Title: Mus musculus ETS translocation variant 4 (Etv4) [P28322]

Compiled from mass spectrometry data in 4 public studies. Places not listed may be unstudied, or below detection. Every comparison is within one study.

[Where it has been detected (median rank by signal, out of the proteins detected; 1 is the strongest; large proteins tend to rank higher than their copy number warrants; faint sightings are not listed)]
  IMG microglial cells | rank 1300 of 8300 (1 study)
  spinal cord stem cell cultures | rank 4700 of 7700 (1 study)

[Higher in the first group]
  6-AN/Cys@ZIF-8 (24 h) vs untreated, in mouse Hepa1-6 hepatoma cells: 1.6× (n=4)

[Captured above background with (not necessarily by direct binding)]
  KLF5 antibody pull-down vs IgG control, in anti-KLF5 and control IgG immunoprecipitations from mouse trophoblast stem cells: quantified only in TSC KLF5 (n=3)